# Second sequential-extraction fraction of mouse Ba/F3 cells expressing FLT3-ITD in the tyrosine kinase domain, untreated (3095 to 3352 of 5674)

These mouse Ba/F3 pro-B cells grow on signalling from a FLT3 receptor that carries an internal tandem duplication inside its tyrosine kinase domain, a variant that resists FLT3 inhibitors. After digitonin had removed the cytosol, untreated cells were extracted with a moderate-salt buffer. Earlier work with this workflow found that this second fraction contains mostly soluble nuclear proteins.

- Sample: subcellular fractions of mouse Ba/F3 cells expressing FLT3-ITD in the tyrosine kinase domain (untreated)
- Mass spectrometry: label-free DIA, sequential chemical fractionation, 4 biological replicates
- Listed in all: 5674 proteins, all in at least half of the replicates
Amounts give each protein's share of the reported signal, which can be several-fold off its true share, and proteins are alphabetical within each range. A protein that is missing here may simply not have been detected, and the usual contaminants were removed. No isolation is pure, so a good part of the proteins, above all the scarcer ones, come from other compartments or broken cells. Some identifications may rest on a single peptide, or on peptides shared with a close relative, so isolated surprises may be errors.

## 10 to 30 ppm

| gene | accession | name | usual location |
| --- | --- | --- | --- |
| 1810024B03Rik | 1810024B03Rik |  |  |
| Abi2 | P62484 | Abl interactor 2 | cell projection and lamellipodium |
| Acap2 | Q6ZQK5 | Arf-GAP with coiled-coil, ANK repeat and PH domain-containing protein 2 | endosome membrane and cell membrane |
| Acsf2 | Q8VCW8 | Medium-chain acyl-CoA ligase ACSF2, mitochondrial | mitochondrion |
| Adk | P55264 | Adenosine kinase | nucleus and cytoplasm |
| Ado | Q6PDY2 | 2-aminoethanethiol dioxygenase |  |
| Agps | Q8C0I1 | Alkyldihydroxyacetonephosphate synthase, peroxisomal | peroxisome |
| Ahctf1 | Q8CJF7 | Protein ELYS | chromosome and centromere |
| Akr1c13 | Q8VC28 | Aldo-keto reductase family 1 member C13 |  |
| Ampd2 | Q9DBT5 | AMP deaminase 2 |  |
| Ankrd13a | Q80UP5 | Ankyrin repeat domain-containing protein 13A | cell membrane and late endosome |
| Apeh | Q8R146 | Acylamino-acid-releasing enzyme | cytoplasm |
| Arfgef2 | A2A5R2 | Brefeldin A-inhibited guanine nucleotide-exchange protein 2 | cytoplasm and membrane |
| Arfrp1 | Q8BXL7 | ADP-ribosylation factor-related protein 1 | Golgi |
| Arhgap30 | Q640N3 | Rho GTPase-activating protein 30 | cytoplasmic vesicle |
| Arhgap4 | Arhgap4 |  |  |
| Arl2 | Q9D0J4 | ADP-ribosylation factor-like protein 2 | mitochondrion and cytoplasm |
| Asap1 | Q9QWY8 | Arf-GAP with SH3 domain, ANK repeat and PH domain-containing protein 1 | cytoplasm and membrane |
| Ascc1 | Q9D8Z1 | Activating signal cointegrator 1 complex subunit 1 | nucleus |
| Asl | Q91YI0 | Argininosuccinate lyase |  |
| Atg3 | Q9CPX6 | Ubiquitin-like-conjugating enzyme ATG3 | cytoplasm |
| Atp6v0a1 | Q9Z1G4 | V-type proton ATPase 116 kDa subunit a 1 | cytoplasmic vesicle and clathrin-coated vesicle membrane |
| Atp6v1h | Q8BVE3 | V-type proton ATPase subunit H | cytoplasmic vesicle and clathrin-coated vesicle membrane |
| Bles03 | Q8VD62 | UPF0696 protein C11orf68 homolog |  |
| Bloc1s1 | O55102 | Biogenesis of lysosome-related organelles complex 1 subunit 1 | mitochondrion and cytoplasm |
| Blvra | Q9CY64 | Biliverdin reductase A | cytoplasm and cytosol |
| Bms1 | Bms1 |  |  |
| Brms1l | Q3U1T3 | Breast cancer metastasis-suppressor 1-like protein | nucleus |
| Bub1b | Q9Z1S0 | Mitotic checkpoint serine/threonine-protein kinase BUB1 beta | cytoplasm and nucleus |
| C2cd5 | Q7TPS5 | C2 domain-containing protein 5 | cytoplasmic vesicle membrane and cytoplasm |
| Carmil1 | Q6EDY6 | F-actin-uncapping protein LRRC16A | cytoplasm and cytoskeleton |
| Casp8 | O89110 | Caspase-8 | cytoplasm and nucleus |
| Cc2d1a | Q8K1A6 | Coiled-coil and C2 domain-containing protein 1A | cytoplasm and nucleus |
| Cdc40 | Q9DC48 | Pre-mRNA-processing factor 17 | nucleus |
| Cdkn1b | P46414 | Cyclin-dependent kinase inhibitor 1B | nucleus and cytoplasm |
| Chmp2b | Q8BJF9 | Charged multivesicular body protein 2b | cytoplasm and cytosol |
| Cic | Q924A2 | Protein capicua homolog | nucleus |
| Cnot4 | Q8BT14 | CCR4-NOT transcription complex subunit 4 | cytoplasm and nucleus |
| Cnpy4 | Q8BQ47 | Protein canopy homolog 4 | secreted |
| Coasy | Q9DBL7 | Bifunctional coenzyme A synthase | cytoplasm and mitochondrion |
| Cog8 | Q9JJA2 | Conserved oligomeric Golgi complex subunit 8 | Golgi |
| Cwf19l2 | Q8BG79 | CWF19-like protein 2 |  |
| Dcp1a | Q91YD3 | mRNA-decapping enzyme 1A | cytoplasm and p-body |
| Ddx24 | Q9ESV0 | ATP-dependent RNA helicase DDX24 | cytoplasm and nucleus |
| Ddx31 | Q6NZQ2 | ATP-dependent DNA helicase DDX31 | nucleus and nucleolus |
| Ddx50 | Q99MJ9 | ATP-dependent RNA helicase DDX50 | nucleus and nucleolus |
| Ddx55 | Q6ZPL9 | ATP-dependent RNA helicase DDX55 | nucleus and nucleoplasm |
| Decr1 | Q9CQ62 | 2,4-dienoyl-CoA reductase [(3E)-enoyl-CoA-producing], mitochondrial | mitochondrion |
| Dennd4c | A6H8H2 | DENN domain-containing protein 4C | cytoplasmic vesicle membrane and cell membrane |
| Dgkg | Q91WG7 | Diacylglycerol kinase gamma | membrane and cytoplasm |
| Dmxl2 | Q8BPN8 | DmX-like protein 2 | cytoplasmic vesicle and secretory vesicle |
| Dtl | Q3TLR7 | Denticleless protein homolog | nucleus and cytoplasm |
| Dtymk | P97930 | Thymidylate kinase |  |
| Eaf1 | Q9D4C5 | ELL-associated factor 1 | nucleus and cajal body |
| Ech1 | O35459 | Delta(3,5)-Delta(2,4)-dienoyl-CoA isomerase, mitochondrial | mitochondrion and peroxisome |
| Echdc1 | Q9D9V3 | Ethylmalonyl-CoA decarboxylase | cytoplasm and cytosol |
| Eif4enif1 | Q9EST3 | Eukaryotic translation initiation factor 4E transporter | cytoplasm and nucleus |
| Elac2 | Q80Y81 | Zinc phosphodiesterase ELAC protein 2 | mitochondrion and nucleus |
| Emilin2 | Q8K482 | EMILIN-2 | secreted and extracellular space |
| Epb41l2 | O70318 | Band 4.1-like protein 2 | cytoplasm and cytoskeleton |
| Epc1 | Q8C9X6 | Enhancer of polycomb homolog 1 | nucleus and cytoplasm |
| Ercc6l | Q8BHK9 | DNA excision repair protein ERCC-6-like | chromosome and centromere |
| Ergic1 | Q9DC16 | Endoplasmic reticulum-Golgi intermediate compartment protein 1 | endoplasmic reticulum and Golgi |
| Eri3 | Q8C460 | ERI1 exoribonuclease 3 |  |
| Ess2 | O70279 | Splicing factor ESS-2 homolog | nucleus |
| Fam114a2 | Q8VE88 | Protein FAM114A2 |  |
| Fam98c | Fam98c |  |  |
| Fancd2 | Q80V62 | Fanconi anemia group D2 protein homolog | nucleus |
| Fanci | Q8K368 | Fanconi anemia group I protein homolog | nucleus and cytoplasm |
| Fbxo22 | Q78JE5 | F-box only protein 22 | cytoplasm and myofibril |
| Fdxr | Q61578 | NADPH:adrenodoxin oxidoreductase, mitochondrial | mitochondrion |
| Fto | Q8BGW1 | Alpha-ketoglutarate-dependent dioxygenase FTO | nucleus and cytoplasm |
| Fuca1 | Q99LJ1 | Tissue alpha-L-fucosidase | lysosome |
| Gabarapl2 | P60521 | Gamma-aminobutyric acid receptor-associated protein-like 2 | cytoplasmic vesicle and autophagosome |
| Gabpb1 | Q00420 | GA-binding protein subunit beta-1 | nucleus |
| Gatad1 | Q920S3 | GATA zinc finger domain-containing protein 1 | nucleus |
| Gbe1 | Q9D6Y9 | 1,4-alpha-glucan-branching enzyme |  |
| Gda | Q9R111 | Guanine deaminase |  |
| Gemin2 | Q9CQQ4 | Gem-associated protein 2 | nucleus and gem |
| Gid8 | Q9D7M1 | Glucose-induced degradation protein 8 homolog | cytoplasm and nucleus |
| Gins1 | Q9CZ15 | DNA replication complex GINS protein PSF1 | nucleus and chromosome |
| Gipc1 | Q9Z0G0 | PDZ domain-containing protein GIPC1 | cytoplasm and membrane |
| Git1 | Q68FF6 | ARF GTPase-activating protein GIT1 | cytoplasm and presynapse |
| Glmp | Q9JHJ3 | Glycosylated lysosomal membrane protein | lysosome |
| Gm16286 | Gm16286 |  |  |
| Gosr2 | O35166 | Golgi SNAP receptor complex member 2 | Golgi and endoplasmic reticulum |
| Gtf2a2 | Q80ZM7 | Transcription initiation factor IIA subunit 2 | nucleus |
| Haus4 | Q8BFT2 | HAUS augmin-like complex subunit 4 | cytoplasm and cytoskeleton |
| Haus8 | Q99L00 | HAUS augmin-like complex subunit 8 | cytoplasm and cytoskeleton |
| Heatr5b | Q8C547 | HEAT repeat-containing protein 5B | cytoplasm and perinuclear region |
| Helq | Q2VPA6 | Helicase POLQ-like | nucleus and chromosome |
| Hexim2 | Q3TVI4 | Protein HEXIM2 | nucleus |
| Hgh1 | Q8C3I8 | Protein HGH1 homolog |  |
| Ibtk | Q6ZPR6 | Inhibitor of Bruton tyrosine kinase | cytoplasm and membrane |
| Itgal | P24063 | Integrin alpha-L | cell membrane |
| Itgb6 | Q9Z0T9 | Integrin beta-6 | cell membrane and cell junction |
| Itpa | Q9D892 | Inosine triphosphate pyrophosphatase | cytoplasm |
| Itpr1 | P11881 | Inositol 1,4,5-trisphosphate-gated calcium channel ITPR1 | endoplasmic reticulum and cytoplasmic vesicle |
| Kansl2 | Q8BQR4 | KAT8 regulatory NSL complex subunit 2 | nucleus and mitochondrion |
| Kcnn4 | O89109 | Intermediate conductance calcium-activated potassium channel protein 4 | cell membrane and cell projection |
| Kdm5a | Q3UXZ9 | Lysine-specific demethylase 5A | nucleus and nucleolus |
| Kif15 | Q6P9L6 | Kinesin-like protein KIF15 | cytoplasm and cytoskeleton |
| Knl1 | Q66JQ7 | Outer kinetochore KNL1 complex subunit KNL1 | nucleus and chromosome |
| Kyat3 | Q71RI9 | Kynurenine--oxoglutarate transaminase 3 |  |
| L3mbtl2 | P59178 | Lethal(3)malignant brain tumor-like protein 2 | nucleus |
| L3mbtl3 | Q8BLB7 | Lethal(3)malignant brain tumor-like protein 3 | nucleus |
| Lamtor1 | Q9CQ22 | Ragulator complex protein LAMTOR1 | lysosome and late endosome membrane |
| Lcmt2 | Q8BYR1 | tRNA wybutosine-synthesizing protein 4 |  |
| Leng8 | Q8CBY3 | Leukocyte receptor cluster member 8 homolog |  |
| Lima1 | Q9ERG0 | LIM domain and actin-binding protein 1 | cytoplasm and cell junction |
| Lipa | Q9Z0M5 | Lysosomal acid lipase/cholesteryl ester hydrolase | lysosome |
| Lrrc41 | Q8K1C9 | Leucine-rich repeat-containing protein 41 |  |
| Lyz2 | P08905 | Lysozyme C-2 | secreted |
| Mad2l1bp | Q9DCX1 | MAD2L1-binding protein | nucleus and nucleoplasm |
| Man2b2 | O54782 | Epididymis-specific alpha-mannosidase | secreted |
| Mau2 | Q9D2X5 | MAU2 chromatid cohesion factor homolog | nucleus and nucleoplasm |
| Mbnl3 | Q8R003 | Muscleblind-like protein 3 | nucleus and cytoplasm |
| Mcrs1 | Q99L90 | Microspherule protein 1 | nucleus and nucleolus |
| Mecr | Q9DCS3 | Enoyl-[acyl-carrier-protein] reductase, mitochondrial | mitochondrion |
| Mettl26 | Q9DCS2 | Methyltransferase-like 26 |  |
| Mien1 | Q9CQ86 | Migration and invasion enhancer 1 | cytoplasm and cytosol |
| Minpp1 | Q9Z2L6 | Multiple inositol polyphosphate phosphatase 1 | endoplasmic reticulum and secreted |
| Mios | Q8VE19 | GATOR2 complex protein MIOS | lysosome |
| Mkrn2 | Q9ERV1 | E3 ubiquitin-protein ligase makorin-2 | cytoplasm and nucleus |
| Mroh1 | E0CZ22 | Maestro heat-like repeat-containing protein family member 1 | lysosome |
| Mrpl37 | Q921S7 | Large ribosomal subunit protein mL37 | mitochondrion |
| Mrps9 | Q9D7N3 | Small ribosomal subunit protein uS9m | mitochondrion |
| Mthfsd | Q3URQ7 | Methenyltetrahydrofolate synthase domain-containing protein |  |
| Nabp2 | Q8R2Y9 | SOSS complex subunit B1 | nucleus |
| Naglu | Naglu |  |  |
| Nfic | P70255 | Nuclear factor 1 C-type | nucleus |
| Nom1 | Q3UFM5 | Nucleolar MIF4G domain-containing protein 1 | nucleus and nucleolus |
| Nomo1 | Q6GQT9 | BOS complex subunit NOMO1 | endoplasmic reticulum |
| Nop9 | Q8BMC4 | Nucleolar protein 9 |  |
| Nt5c3b | Q3UFY7 | 7-methylguanosine phosphate-specific 5'-nucleotidase | cytoplasm |
| Nub1 | P54729 | NEDD8 ultimate buster 1 | nucleus |
| Nudcd3 | Q8R1N4 | NudC domain-containing protein 3 |  |
| Nup58 | Q8R332 | Nucleoporin p58/p45 | nucleus and nuclear pore complex |
| Osbpl8 | B9EJ86 | Oxysterol-binding protein-related protein 8 | endoplasmic reticulum and nucleus |
| Pan3 | Q640Q5 | PAN2-PAN3 deadenylation complex subunit Pan3 | cytoplasm and p-body |
| Patz1 | Q5NBY9 | POZ (BTB) and AT hook-containing zinc finger 1 | nucleus |
| Pcbp4 | P57724 | Poly(rC)-binding protein 4 | cytoplasm |
| Pcm1 | Q9R0L6 | Pericentriolar material 1 protein | cytoplasm and cytoskeleton |
| Pdcd2 | P46718 | Programmed cell death protein 2 | nucleus |
| Pdcl | Q9DBX2 | Phosducin-like protein | cell projection and cilium |
| Pdcl3 | Q8BVF2 | Phosducin-like protein 3 | cytoplasm and perinuclear region |
| Pdxdc1 | Q99K01 | Pyridoxal-dependent decarboxylase domain-containing protein 1 |  |
| Pet2 | Pet2 |  |  |
| Pfkm | P47857 | ATP-dependent 6-phosphofructokinase, muscle type | cytoplasm and cell projection |
| Phax | Q9JJT9 | Phosphorylated adapter RNA export protein | nucleus and nucleoplasm |
| Phc3 | Q8CHP6 | Polyhomeotic-like protein 3 | nucleus |
| Phpt1 | Q9DAK9 | 14 kDa phosphohistidine phosphatase | cytoplasm |
| Pik3cb | Q8BTI9 | Phosphatidylinositol 4,5-bisphosphate 3-kinase catalytic subunit beta isoform | cytoplasm and nucleus |
| Pip4k2b | Q80XI4 | Phosphatidylinositol 5-phosphate 4-kinase type-2 beta | endoplasmic reticulum and cell membrane |
| Pip4k2c | Q91XU3 | Phosphatidylinositol 5-phosphate 4-kinase type-2 gamma | endoplasmic reticulum and cytoplasm |
| Pitpnb | P53811 | Phosphatidylinositol transfer protein beta isoform | Golgi and endoplasmic reticulum |
| Pklr | P53657 | Pyruvate kinase PKLR |  |
| Plin2 | P43883 | Perilipin-2 | membrane and lipid droplet |
| Plxdc2 | Q9DC11 | Plexin domain-containing protein 2 | membrane |
| Pmm2 | Q9Z2M7 | Phosphomannomutase 2 | cytoplasm |
| Pold4 | Q9CWP8 | DNA polymerase delta subunit 4 | nucleus |
| Poln | Q7TQ07 | DNA polymerase nu | nucleus |
| Ppa2 | Q91VM9 | Inorganic pyrophosphatase 2, mitochondrial | mitochondrion |
| Ppp2cb | P62715 | Serine/threonine-protein phosphatase 2A catalytic subunit beta isoform | cytoplasm and nucleus |
| Ppp2r5c | Q60996 | Serine/threonine-protein phosphatase 2A 56 kDa regulatory subunit gamma isoform | nucleus and chromosome |
| Ppp6c | Q9CQR6 | Serine/threonine-protein phosphatase 6 catalytic subunit | mitochondrion and cytoplasm |
| Prmt3 | Q922H1 | Protein arginine N-methyltransferase 3 | cytoplasm and cytosol |
| Prmt6 | Q6NZB1 | Protein arginine N-methyltransferase 6 | nucleus |
| Ptp4a1 | Q63739 | Protein tyrosine phosphatase type IVA 1 | cell membrane and early endosome |
| Ptpn7 | Q8BUM3 | Tyrosine-protein phosphatase non-receptor type 7 | cytoplasm and cytoskeleton |
| Pygb | Q8CI94 | Glycogen phosphorylase, brain form |  |
| Qrich1 | Q3UA37 | Transcriptional regulator QRICH1 | nucleus and cytoplasm |
| Rab4b | Q91ZR1 | Ras-related protein Rab-4B | cell membrane and early endosome membrane |
| Rab5b | P61021 | Ras-related protein Rab-5B | cell membrane and early endosome membrane |
| Rad23a | P54726 | UV excision repair protein RAD23 homolog A | nucleus |
| Ralb | Q9JIW9 | Ras-related protein Ral-B | cell membrane and midbody |
| Rap2b | P61226 | Ras-related protein Rap-2b | recycling endosome membrane |
| Rbm34 | Q8C5L7 | RNA-binding protein 34 | nucleus and nucleolus |
| Rcl1 | Q9JJT0 | RNA 3'-terminal phosphate cyclase-like protein | nucleus and nucleolus |
| Rcn2 | Q8BP92 | Reticulocalbin-2 | endoplasmic reticulum |
| Rere | Q80TZ9 | Arginine-glutamic acid dipeptide repeats protein | nucleus and pml body |
| Rheb | Q921J2 | GTP-binding protein Rheb | endomembrane system and lysosome |
| Riok3 | Q9DBU3 | Serine/threonine-protein kinase RIO3 | cytoplasm |
| Rogdi | Q3TDK6 | Protein rogdi homolog | nucleus and presynapse |
| Rpl7l1 | Q9D8M4 | Large ribosomal subunit protein uL30-like 1 |  |
| Rsrp1 | Q3UC65 | Arginine/serine-rich protein 1 | nucleus |
| Sap30l | Q5SQF8 | Histone deacetylase complex subunit SAP30L | nucleus and nucleolus |
| Scfd1 | Q8BRF7 | Sec1 family domain-containing protein 1 | cytoplasm and endoplasmic reticulum |
| Sde2 | Q8K1J5 | Splicing regulator SDE2 | nucleus and cytoplasm |
| Sel1l3 | Q80TS8 | Protein sel-1 homolog 3 | membrane |
| Setd2 | E9Q5F9 | Histone-lysine N-methyltransferase SETD2 | nucleus and chromosome |
| Sin3b | Q62141 | Paired amphipathic helix protein Sin3b | nucleus |
| Sinhcaf | Q8C8M1 | SIN3-HDAC complex-associated factor | nucleus |
| Ska2 | Q9CR46 | SKA complex subunit 2 | cytoplasm and cytoskeleton |
| Slc1a7 | Q8JZR4 | Excitatory amino acid transporter 5 | photoreceptor inner segment membrane and synaptic cell membrane |
| Slc7a1 | Q09143 | High affinity cationic amino acid transporter 1 | cell membrane |
| Slfn9 | B1ARD6 | Schlafen family member 9 | cytoplasm |
| Slx4ip | Q9D7Y9 | Protein SLX4IP |  |
| Smg1 | Q8BKX6 | Serine/threonine-protein kinase SMG1 | nucleus and cytoplasm |
| Sms | P97355 | Spermine synthase |  |
| Snrnp35 | Q9D384 | U11/U12 small nuclear ribonucleoprotein 35 kDa protein | nucleus |
| Sntb2 | Q61235 | Beta-2-syntrophin | membrane and cytoplasmic vesicle |
| Spag5 | Q7TME2 | Sperm-associated antigen 5 | cytoplasm and cytoskeleton |
| Spen | Q62504 | Msx2-interacting protein | nucleus |
| Srp54c | Srp54c |  |  |
| Ssbp3 | Q9D032 | Single-stranded DNA-binding protein 3 | nucleus |
| Stat2 | Q9WVL2 | Signal transducer and activator of transcription 2 | cytoplasm and nucleus |
| Strn4 | P58404 | Striatin-4 | cytoplasm and membrane |
| Stxbp3 | Q60770 | Syntaxin-binding protein 3 | cytoplasm and cytosol |
| Sucla2 | Q9Z2I9 | Succinate--CoA ligase [ADP-forming] subunit beta, mitochondrial | mitochondrion |
| Supt6h | Q62383 | Transcription elongation factor SPT6 | nucleus |
| Surf2 | P09926 | Surfeit locus protein 2 |  |
| Swi5 | Q8K3D3 | DNA repair protein SWI5 homolog | nucleus |
| Syap1 | Q9D5V6 | Synapse-associated protein 1 | cytoplasm and perinuclear region |
| Taf1 | Q80UV9 | Transcription initiation factor TFIID subunit 1 | nucleus |
| Taf11 | Q99JX1 | Transcription initiation factor TFIID subunit 11 | nucleus |
| Taf13 | P61216 | Transcription initiation factor TFIID subunit 13 | nucleus |
| Tbrg1 | Q3UB74 | Transforming growth factor beta regulator 1 | nucleus |
| Tdrd3 | Q91W18 | Tudor domain-containing protein 3 | cytoplasm and nucleus |
| Tent2 | Q91YI6 | Poly(A) RNA polymerase GLD2 | cytoplasm and nucleus |
| Tet3 | Q8BG87 | Methylcytosine dioxygenase TET3 | nucleus and chromosome |
| Tfap4 | Tfap4 |  |  |
| Tfg | Tfg |  |  |
| Thg1l | Q9CY52 | Probable tRNA(His) guanylyltransferase | cytoplasm and mitochondrion |
| Timm8b | P62077 | Mitochondrial import inner membrane translocase subunit Tim8 B | mitochondrion |
| Tm9sf3 | Q9ET30 | Transmembrane 9 superfamily member 3 | membrane |
| Tmem168 | Q91VX9 | Transmembrane protein 168 | nucleus |
| Tmem30a | Q8VEK0 | Cell cycle control protein 50A | membrane and cell membrane |
| Traip | Q8VIG6 | E3 ubiquitin-protein ligase TRAIP | nucleus and nucleoplasm |
| Trappc6b | Q9D289 | Trafficking protein particle complex subunit 6B | Golgi and endoplasmic reticulum |
| Trip4 | Q9QXN3 | Activating signal cointegrator 1 | nucleus and cytoplasm |
| Tsen2 | Q6P7W5 | tRNA-splicing endonuclease subunit Sen2 | nucleus and nucleolus |
| Tsfm | Q9CZR8 | Elongation factor Ts, mitochondrial | mitochondrion |
| Tsta3 | Tsta3 |  |  |
| Ttc9c | Q810A3 | Tetratricopeptide repeat protein 9C |  |
| Txn2 | P97493 | Thioredoxin, mitochondrial | mitochondrion |
| Ube3a | O08759 | Ubiquitin-protein ligase E3A | cytoplasm and nucleus |
| Ubn2 | Q80WC1 | Ubinuclein-2 |  |
| Usp16 | Q99LG0 | Ubiquitin carboxyl-terminal hydrolase 16 | nucleus and cytoplasm |
| Utp14a | Q640M1 | U3 small nucleolar RNA-associated protein 14 homolog A | nucleus and nucleolus |
| Uvrag | Q8K245 | UV radiation resistance-associated protein | late endosome and lysosome |
| Vps53 | Q8CCB4 | Vacuolar protein sorting-associated protein 53 homolog | Golgi and endosome membrane |
| Vta1 | Q9CR26 | Vacuolar protein sorting-associated protein VTA1 homolog | cytoplasm and endosome membrane |
| Vti1a | O89116 | Vesicle transport through interaction with t-SNAREs homolog 1A | Golgi |
| Vti1b | O88384 | Vesicle transport through interaction with t-SNAREs homolog 1B | early endosome membrane and late endosome membrane |
| Wdr7 | Q920I9 | WD repeat-containing protein 7 |  |
| Wdr77 | Q99J09 | Methylosome protein WDR77 | nucleus and cytoplasm |
| Wrn | O09053 | Bifunctional 3'-5' exonuclease/ATP-dependent helicase WRN | nucleus and nucleolus |
| Xpc | P51612 | DNA repair protein complementing XP-C cells homolog | nucleus and chromosome |
| Ypel5 | P62700 | Protein yippee-like 5 | nucleus and cytoplasm |
| Zbtb21 | Zbtb21 |  |  |
| Zcchc17 | Q9ESX4 | Zinc finger CCHC domain-containing protein 17 | nucleus and nucleolus |
| Zfat | Q7TS63 | Zinc finger protein ZFAT | nucleus and cytoplasm |
| Zfp655 | Zfp655 |  |  |
| Zfyve21 | Q8VCM3 | Zinc finger FYVE domain-containing protein 21 | cell junction and focal adhesion |
| Zgpat | Q8VDM1 | Zinc finger CCCH-type with G patch domain-containing protein | nucleus |
| Znf281 | Q99LI5 | Zinc finger protein 281 | nucleus |
| Zscan21 | Q07231 | Zinc finger and SCAN domain-containing protein 21 | nucleus |